## Caenorhabditis elegans Uncharacterized protein (CELE_F54D11.4) [J3K004]

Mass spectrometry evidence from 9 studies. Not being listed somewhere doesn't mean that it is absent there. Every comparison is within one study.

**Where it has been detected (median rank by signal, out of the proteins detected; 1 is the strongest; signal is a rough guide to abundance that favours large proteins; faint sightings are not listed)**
young adult — #2500 of 5400 (1 study)
whole body — #2400 of 5000 (2 studies, 2400 to 2500)
gonad — #1900 of 2700 (1 study)
whole organism — #2600 of 4800 (2 studies, 2400 to 2700)
whole animal — #2900 of 4700 (2 studies, 2800 to 3100)

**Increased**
UV-B (60 mJ/cm2, 6 h) vs mock treatment — whole L1 larvae of Caenorhabditis elegans (wild type N2) — 2x (n=5)
UV-B (60 mJ/cm2, 6 h) vs mock treatment — whole L1 larvae of Caenorhabditis elegans lin-52(n771) mutants — 1.5x (n=5)